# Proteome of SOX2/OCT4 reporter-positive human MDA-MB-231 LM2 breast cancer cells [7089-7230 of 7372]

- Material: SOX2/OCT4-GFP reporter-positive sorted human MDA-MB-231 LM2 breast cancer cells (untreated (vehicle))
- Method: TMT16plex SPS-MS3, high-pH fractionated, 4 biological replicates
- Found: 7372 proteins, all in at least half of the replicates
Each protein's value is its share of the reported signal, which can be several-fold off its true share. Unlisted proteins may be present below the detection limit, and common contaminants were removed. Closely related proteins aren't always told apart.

{"Gene name": "WNK3", "Protein": "Serine/threonine-protein kinase WNK3", "Amount (ppm)": 4.9}
{"Gene name": "TESK2", "Protein": "Testis-specific kinase 2, isoform CRA_a", "Amount (ppm)": 4.9}
{"Gene name": "CCSER2", "Protein": "Serine-rich coiled-coil domain-containing protein 2", "Amount (ppm)": 4.9}
{"Gene name": "DNAJC30", "Protein": "DnaJ homolog subfamily C member 30, mitochondrial", "Amount (ppm)": 4.9}
{"Gene name": "PTPMT1", "Protein": "Phosphatidylglycerophosphatase and protein-tyrosine phosphatase 1", "Amount (ppm)": 4.9}
{"Gene name": "COX7A2", "Protein": "Cytochrome c oxidase subunit 7A2, mitochondrial", "Amount (ppm)": 4.9}
{"Gene name": "TIMM8B", "Protein": "Mitochondrial import inner membrane translocase subunit Tim8 B", "Amount (ppm)": 4.9}
{"Gene name": "KLHL22", "Protein": "Kelch-like protein 22", "Amount (ppm)": 4.9}
{"Gene name": "TNRC6C", "Protein": "Trinucleotide repeat-containing gene 6C protein", "Amount (ppm)": 4.8}
{"Gene name": "KATNIP", "Protein": "Katanin-interacting protein", "Amount (ppm)": 4.8}
{"Gene name": "SIRT7", "Protein": "NAD-dependent protein deacetylase sirtuin-7", "Amount (ppm)": 4.8}
{"Gene name": "TRIM44", "Protein": "Tripartite motif-containing protein 44", "Amount (ppm)": 4.8}
{"Gene name": "PPP1R3F", "Protein": "Protein phosphatase 1 regulatory subunit 3F", "Amount (ppm)": 4.8}
{"Gene name": "UBE2G2", "Protein": "Ubiquitin-conjugating enzyme E2 G2", "Amount (ppm)": 4.8}
{"Gene name": "MPHOSPH9", "Protein": "M-phase phosphoprotein 9", "Amount (ppm)": 4.8}
{"Gene name": "CERS5", "Protein": "Ceramide synthase 5", "Amount (ppm)": 4.8}
{"Gene name": "IL17RA", "Protein": "Interleukin-17 receptor A", "Amount (ppm)": 4.8}
{"Gene name": "CCDC14", "Protein": "Coiled-coil domain-containing protein 14", "Amount (ppm)": 4.7}
{"Gene name": "NOS1AP", "Protein": "Carboxyl-terminal PDZ ligand of neuronal nitric oxide synthase protein", "Amount (ppm)": 4.7}
{"Gene name": "FERRY3", "Protein": "Ferry endosomal RAB5 effector complex subunit 3", "Amount (ppm)": 4.7}
{"Gene name": "SHROOM3", "Protein": "cDNA FLJ46841 fis, clone UTERU3000670, highly similar to Homo sapiens shroom (SHRM), mRNA", "Amount (ppm)": 4.7}
{"Gene name": "NAGK", "Protein": "N-acetyl-D-glucosamine kinase", "Amount (ppm)": 4.7}
{"Gene name": "FBXL8", "Protein": "F-box/LRR-repeat protein 8", "Amount (ppm)": 4.7}
{"Gene name": "BET1L", "Protein": "BET1-like protein", "Amount (ppm)": 4.7}
{"Gene name": "TRAPPC2L", "Protein": "Trafficking protein particle complex subunit 2-like protein", "Amount (ppm)": 4.7}
{"Gene name": "AFF1", "Protein": "AF-4 protein", "Amount (ppm)": 4.7}
{"Gene name": "SLC15A4", "Protein": "Solute carrier family 15 member 4", "Amount (ppm)": 4.7}
{"Gene name": "CNTROB", "Protein": "Centrobin", "Amount (ppm)": 4.6}
{"Gene name": "MICA", "Protein": "MHC class I polypeptide-related sequence A", "Amount (ppm)": 4.6}
{"Gene name": "PPFIBP2", "Protein": "Liprin-beta-2", "Amount (ppm)": 4.6}
{"Gene name": "MARCHF7", "Protein": "E3 ubiquitin-protein ligase MARCHF7", "Amount (ppm)": 4.6}
{"Gene name": "GLI3", "Protein": "Transcriptional activator GLI3", "Amount (ppm)": 4.6}
{"Gene name": "ZNHIT3", "Protein": "Zinc finger, HIT type 3, isoform CRA_a", "Amount (ppm)": 4.6}
{"Gene name": "FBXL2", "Protein": "F-box/LRR-repeat protein 2", "Amount (ppm)": 4.6}
{"Gene name": "UBAC2", "Protein": "", "Amount (ppm)": 4.6}
{"Gene name": "HACE1", "Protein": "E3 ubiquitin-protein ligase HACE1", "Amount (ppm)": 4.6}
{"Gene name": "KAT6B", "Protein": "Histone acetyltransferase KAT6B", "Amount (ppm)": 4.5}
{"Gene name": "KLHL25", "Protein": "Kelch-like protein 25", "Amount (ppm)": 4.5}
{"Gene name": "SHISA4", "Protein": "Protein shisa-4", "Amount (ppm)": 4.5}
{"Gene name": "NOMO1", "Protein": "Nodal modulator 1", "Amount (ppm)": 4.5}
{"Gene name": "FAM208A", "Protein": "Chromosome 3 open reading frame 63, isoform CRA_b", "Amount (ppm)": 4.5}
{"Gene name": "CSNK1G2", "Protein": "Casein kinase I isoform gamma-2", "Amount (ppm)": 4.5}
{"Gene name": "CNOT6", "Protein": "CCR4-NOT transcription complex subunit 6", "Amount (ppm)": 4.5}
{"Gene name": "BCL3", "Protein": "B-cell lymphoma 3 protein", "Amount (ppm)": 4.5}
{"Gene name": "NIN", "Protein": "Ninein", "Amount (ppm)": 4.5}
{"Gene name": "TMEM184B", "Protein": "Transmembrane protein 184B", "Amount (ppm)": 4.5}
{"Gene name": "DZIP3", "Protein": "E3 ubiquitin-protein ligase DZIP3", "Amount (ppm)": 4.4}
{"Gene name": "LOXL4", "Protein": "Lysyl oxidase homolog 4", "Amount (ppm)": 4.4}
{"Gene name": "DYNC1I1", "Protein": "DYNC1I1 protein", "Amount (ppm)": 4.4}
{"Gene name": "WDR53", "Protein": "WD repeat-containing protein 53", "Amount (ppm)": 4.4}
{"Gene name": "APLF", "Protein": "Aprataxin and PNK-like factor", "Amount (ppm)": 4.4}
{"Gene name": "NOMO2", "Protein": "BOS complex subunit NOMO2", "Amount (ppm)": 4.4}
{"Gene name": "ARPP19", "Protein": "cAMP-regulated phosphoprotein 19", "Amount (ppm)": 4.4}
{"Gene name": "IMPACT", "Protein": "Protein IMPACT", "Amount (ppm)": 4.4}
{"Gene name": "NHSL1", "Protein": "NHS-like protein 1", "Amount (ppm)": 4.3}
{"Gene name": "TNS2", "Protein": "Tensin-2", "Amount (ppm)": 4.3}
{"Gene name": "ACTMAP", "Protein": "Actin maturation protease", "Amount (ppm)": 4.3}
{"Gene name": "ANKS3", "Protein": "ANKS3 protein", "Amount (ppm)": 4.3}
{"Gene name": "MAF1", "Protein": "Repressor of RNA polymerase III transcription MAF1", "Amount (ppm)": 4.3}
{"Gene name": "EIF4EBP1", "Protein": "Eukaryotic translation initiation factor 4E-binding protein 1", "Amount (ppm)": 4.3}
{"Gene name": "FAM53C", "Protein": "Protein FAM53C", "Amount (ppm)": 4.3}
{"Gene name": "TRIM68", "Protein": "E3 ubiquitin-protein ligase TRIM68", "Amount (ppm)": 4.3}
{"Gene name": "CHMP4C", "Protein": "Charged multivesicular body protein 4c", "Amount (ppm)": 4.3}
{"Gene name": "MUL1", "Protein": "Mitochondrial ubiquitin ligase activator of NFKB 1", "Amount (ppm)": 4.3}
{"Gene name": "H3BQF6", "Protein": "Methyltransferase domain-containing protein", "Amount (ppm)": 4.3}
{"Gene name": "AP4M1", "Protein": "AP-4 complex subunit mu-1", "Amount (ppm)": 4.3}
{"Gene name": "TTC21B", "Protein": "Tetratricopeptide repeat protein 21B", "Amount (ppm)": 4.3}
{"Gene name": "SSBP3", "Protein": "Single-stranded DNA-binding protein 3", "Amount (ppm)": 4.2}
{"Gene name": "TK2", "Protein": "Thymidine kinase 2, mitochondrial", "Amount (ppm)": 4.2}
{"Gene name": "POLR2I", "Protein": "DNA-directed RNA polymerase II subunit RPB9", "Amount (ppm)": 4.2}
{"Gene name": "PABPN1", "Protein": "Polyadenylate-binding protein 2", "Amount (ppm)": 4.2}
{"Gene name": "UFM1", "Protein": "Ubiquitin-fold modifier 1", "Amount (ppm)": 4.2}
{"Gene name": "B3GNT9", "Protein": "UDP-GlcNAc:betaGal beta-1,3-N-acetylglucosaminyltransferase 9", "Amount (ppm)": 4.2}
{"Gene name": "UVSSA", "Protein": "UV-stimulated scaffold protein A", "Amount (ppm)": 4.2}
{"Gene name": "FAM122B", "Protein": "Synoviocyte proliferation associated in collagen-induced arthritis 2", "Amount (ppm)": 4.2}
{"Gene name": "NXT2", "Protein": "NTF2-related export protein 2", "Amount (ppm)": 4.2}
{"Gene name": "RNF138", "Protein": "Testicular tissue protein Li 165", "Amount (ppm)": 4.2}
{"Gene name": "HNRNPL", "Protein": "Heterogeneous nuclear ribonucleoprotein L", "Amount (ppm)": 4.2}
{"Gene name": "IFIH1", "Protein": "Interferon-induced helicase C domain-containing protein 1", "Amount (ppm)": 4.1}
{"Gene name": "EID2", "Protein": "EP300-interacting inhibitor of differentiation 2", "Amount (ppm)": 4.1}
{"Gene name": "OTUD7A", "Protein": "OTU domain-containing protein 7A", "Amount (ppm)": 4.1}
{"Gene name": "NBEA", "Protein": "Neurobeachin, isoform CRA_e", "Amount (ppm)": 4.1}
{"Gene name": "EPB41L1", "Protein": "cDNA FLJ39529 fis, clone PUAEN2004067, highly similar to Band 4.1-like protein 1", "Amount (ppm)": 4.1}
{"Gene name": "CLU", "Protein": "Clusterin", "Amount (ppm)": 4.1}
{"Gene name": "PATJ", "Protein": "InaD-like protein", "Amount (ppm)": 4.1}
{"Gene name": "SREK1IP1", "Protein": "Protein SREK1IP1", "Amount (ppm)": 4.1}
{"Gene name": "CLCN6", "Protein": "H(+)/Cl(-) exchange transporter 6", "Amount (ppm)": 4.1}
{"Gene name": "CCDC8", "Protein": "", "Amount (ppm)": 4.1}
{"Gene name": "TIMP1", "Protein": "Metalloproteinase inhibitor 1", "Amount (ppm)": 4.1}
{"Gene name": "RAB9B", "Protein": "Ras-related protein Rab-9B", "Amount (ppm)": 4.1}
{"Gene name": "ASAP3", "Protein": "Arf-GAP with SH3 domain, ANK repeat and PH domain-containing protein 3", "Amount (ppm)": 4.1}
{"Gene name": "NAAA", "Protein": "N-acylethanolamine-hydrolyzing acid amidase", "Amount (ppm)": 4}
{"Gene name": "STRADA", "Protein": "STE20-related kinase adapter protein alpha", "Amount (ppm)": 4}
{"Gene name": "SLC38A9", "Protein": "Sodium-coupled neutral amino acid transporter 9", "Amount (ppm)": 4}
{"Gene name": "EFHD1", "Protein": "EF-hand domain family, member D1, isoform CRA_a", "Amount (ppm)": 4}
{"Gene name": "HIVEP1", "Protein": "Zinc finger protein 40", "Amount (ppm)": 4}
{"Gene name": "SCAPER", "Protein": "S phase cyclin A-associated protein in the endoplasmic reticulum", "Amount (ppm)": 4}
{"Gene name": "MAST4", "Protein": "Microtubule-associated serine/threonine-protein kinase 4", "Amount (ppm)": 4}
{"Gene name": "CMTM7", "Protein": "CKLF-like MARVEL transmembrane domain containing 7, isoform CRA_b", "Amount (ppm)": 4}
{"Gene name": "DENND1B", "Protein": "HCG2039668, isoform CRA_f", "Amount (ppm)": 4}
{"Gene name": "PDF", "Protein": "Peptide deformylase, mitochondrial", "Amount (ppm)": 4}
{"Gene name": "KAT2A", "Protein": "Histone acetyltransferase KAT2A", "Amount (ppm)": 4}
{"Gene name": "PPP1R15B", "Protein": "Protein phosphatase 1 regulatory subunit 15B", "Amount (ppm)": 3.9}
{"Gene name": "PCDHB8", "Protein": "Protocadherin beta-8", "Amount (ppm)": 3.9}
{"Gene name": "RBM23", "Protein": "Probable RNA-binding protein 23", "Amount (ppm)": 3.9}
{"Gene name": "ITPKB", "Protein": "Kinase", "Amount (ppm)": 3.9}
{"Gene name": "HAS2", "Protein": "cDNA FLJ60718, highly similar to Hyaluronan synthase 2", "Amount (ppm)": 3.9}
{"Gene name": "NRG1", "Protein": "cDNA FLJ53967, highly similar to Pro-neuregulin-1, membrane-bound isoform", "Amount (ppm)": 3.9}
{"Gene name": "BCL9", "Protein": "B-cell CLL/lymphoma 9, isoform CRA_a", "Amount (ppm)": 3.9}
{"Gene name": "KCTD2", "Protein": "KCTD2 protein", "Amount (ppm)": 3.9}
{"Gene name": "ZFP36L2", "Protein": "mRNA decay activator protein ZFP36L2", "Amount (ppm)": 3.9}
{"Gene name": "IFITM2", "Protein": "IFITM2 protein", "Amount (ppm)": 3.9}
{"Gene name": "SRSF8", "Protein": "Serine/arginine-rich splicing factor 8", "Amount (ppm)": 3.9}
{"Gene name": "PPP1R12B", "Protein": "Protein phosphatase 1 regulatory subunit 12B", "Amount (ppm)": 3.9}
{"Gene name": "MRPL23", "Protein": "Large ribosomal subunit protein uL23m", "Amount (ppm)": 3.9}
{"Gene name": "DOPEY1", "Protein": "Dopey family member 1, isoform CRA_a", "Amount (ppm)": 3.9}
{"Gene name": "HECA", "Protein": "Headcase protein homolog", "Amount (ppm)": 3.8}
{"Gene name": "MIER2", "Protein": "Mesoderm induction early response protein 2", "Amount (ppm)": 3.8}
{"Gene name": "COMMD3", "Protein": "COMM domain-containing protein 3", "Amount (ppm)": 3.8}
{"Gene name": "DUSP11", "Protein": "RNA/RNP complex-1-interacting phosphatase", "Amount (ppm)": 3.8}
{"Gene name": "POTEE", "Protein": "POTE ankyrin domain family member E", "Amount (ppm)": 3.8}
{"Gene name": "CYTH3", "Protein": "cDNA, FLJ94328, highly similar to Homo sapiens pleckstrin homology, Sec7 and coiled-coil domains 3 (PSCD3), mRNA", "Amount (ppm)": 3.7}
{"Gene name": "PHF2", "Protein": "Lysine-specific demethylase PHF2", "Amount (ppm)": 3.7}
{"Gene name": "PGGT1B", "Protein": "Geranylgeranyl transferase type-1 subunit beta", "Amount (ppm)": 3.7}
{"Gene name": "CCND3", "Protein": "G1/S-specific cyclin-D3", "Amount (ppm)": 3.7}
{"Gene name": "LOX", "Protein": "Lysyl oxidase", "Amount (ppm)": 3.7}
{"Gene name": "ABHD17C", "Protein": "Alpha/beta hydrolase domain-containing protein 17C", "Amount (ppm)": 3.7}
{"Gene name": "ADAM19", "Protein": "Disintegrin and metalloproteinase domain-containing protein 19", "Amount (ppm)": 3.7}
{"Gene name": "NSUN4", "Protein": "5-cytosine rRNA methyltransferase NSUN4", "Amount (ppm)": 3.6}
{"Gene name": "OTULINL", "Protein": "Inactive ubiquitin thioesterase OTULINL", "Amount (ppm)": 3.6}
{"Gene name": "MAPKAPK5", "Protein": "MAP kinase-activated protein kinase 5", "Amount (ppm)": 3.6}
{"Gene name": "AGAP11", "Protein": "Arf-GAP with GTPase, ANK repeat and PH domain-containing protein 11", "Amount (ppm)": 3.6}
{"Gene name": "ZNF277", "Protein": "Uncharacterized protein DKFZp566A0447", "Amount (ppm)": 3.6}
{"Gene name": "HTRA1", "Protein": "Serine protease HTRA1", "Amount (ppm)": 3.6}
{"Gene name": "ENTHD2", "Protein": "Chromosome 17 open reading frame 56, isoform CRA_d", "Amount (ppm)": 3.6}
{"Gene name": "TBC1D12", "Protein": "TBC1 domain family member 12", "Amount (ppm)": 3.6}
{"Gene name": "PKP1", "Protein": "Plakophilin-1", "Amount (ppm)": 3.5}
{"Gene name": "CAMKMT", "Protein": "Calmodulin-lysine N-methyltransferase", "Amount (ppm)": 3.5}
{"Gene name": "NEK3", "Protein": "Uncharacterized protein DKFZp434B079", "Amount (ppm)": 3.5}
{"Gene name": "SGPP1", "Protein": "Sphingosine-1-phosphate phosphatase 1", "Amount (ppm)": 3.5}
{"Gene name": "E2F8", "Protein": "Transcription factor E2F8", "Amount (ppm)": 3.5}
{"Gene name": "SLC39A11", "Protein": "Zinc transporter ZIP11", "Amount (ppm)": 3.5}